SPAC16E8.17c, Succinate--CoA ligase [ADP-forming] subunit alpha, mitochondrial in Schizosaccharomyces pombe

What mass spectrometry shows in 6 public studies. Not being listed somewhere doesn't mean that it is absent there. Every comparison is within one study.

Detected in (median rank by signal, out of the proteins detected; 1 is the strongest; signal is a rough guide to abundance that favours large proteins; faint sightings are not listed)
cultured cells | rank 1000 of 2400 (4 studies, 810 to 1100)

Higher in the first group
Schizosaccharomyces pombe whole-cell lysates | phosphate-free medium for 4 h vs before starvation | 1.5-fold
Schizosaccharomyces pombe whole-cell lysates | phosphate-free medium for 8 h vs before starvation | 1.9-fold
Schizosaccharomyces pombe whole-cell lysates | phosphate-free medium for 12 h vs before starvation | 1.9-fold
Schizosaccharomyces pombe whole-cell lysates | phosphate-free medium for 24 h vs before starvation | 2.2-fold
culture medium of Schizosaccharomyces pombe cells grown in defined synthetic medium for 12 h | phosphate starvation for 12 h vs phosphate-replete medium | 2.3-fold (n=3)